# rpl10.L, 60S ribosomal protein L10, Xenopus laevis

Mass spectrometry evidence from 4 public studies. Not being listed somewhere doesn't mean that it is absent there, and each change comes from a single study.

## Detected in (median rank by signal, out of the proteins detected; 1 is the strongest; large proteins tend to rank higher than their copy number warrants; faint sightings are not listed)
animal cap blastomeres	rank 100 of 740 (1 study)
oocytes	rank 890 of 5100 (1 study)
D11 blastomere	rank 290 of 430 (1 study)

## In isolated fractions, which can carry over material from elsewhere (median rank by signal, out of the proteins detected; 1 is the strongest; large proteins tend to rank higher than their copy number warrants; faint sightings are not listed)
D11 blastomere, aspirated subcellular portion	rank 69 of 1200 (1 study)
egg extract, sucrose gradient fraction	rank 420 of 2000 (1 study)